# Small molecules in leaves of field-grown maize B73 at ambient ozone, positive-mode LC-MS

Leaves were sampled from maize inbred line B73 grown in a replicated field experiment at ambient ozone of about 40 ppb. This is the control condition of a study of ozone stress, in which ozone acts as an oxidant that damages leaf tissue and lowers yield. Leaf extracts were profiled by reversed-phase liquid chromatography and mass spectrometry in positive ion mode.

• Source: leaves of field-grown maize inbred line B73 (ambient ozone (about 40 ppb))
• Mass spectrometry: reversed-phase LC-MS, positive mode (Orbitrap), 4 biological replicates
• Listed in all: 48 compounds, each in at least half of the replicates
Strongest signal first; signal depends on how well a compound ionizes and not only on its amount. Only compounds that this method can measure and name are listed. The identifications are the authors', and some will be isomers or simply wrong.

Betaine; Mannose; Alanine; Phenylalanine; Glutamine; Threonine; Tryptophan; Aspartic acid; Putrescine; Sucrose; Leucine; Proline; Nicotinic acid; D-Malic acid; Citric acid; Guanosine; Nicotinamide.
Phenylethanolamine; Histidine; Agmatine sulfate; Citrulline; Galactitol; Serine; Phosphocholine; Lysine; Quinic acid; Caffeic acid; 5-Methylcytosine; Asparagine; Ferulic acid; Pyroglutamic acid; Allantoin; Riboflavin; 5'-Methylthioadenosine.
4-Hydroxyproline; Ornithine; Cytosine; Citramalic acid; Imidazoleacetic acid; 4-Coumaric acid; 4-Hydroxy-2-quinolinecarboxylic acid; Arginine; 3-Hydroxyanthranilic acid; Histamine; Hypoxanthine; Pantothenic acid; 4-Hydroxybenzoic acid; Uric acid.

Glycine betaine leads the list, in keeping with maize being a grass that accumulates this compatible solute. Below it sit mostly free amino acids, sugars and polyamines such as putrescine and agmatine, with phenylpropanoid acids like caffeic, ferulic and 4-coumaric acid near the bottom. Identities rest on matching mass and retention time, so isomers such as hexoses or sugar alcohols may not be told apart reliably.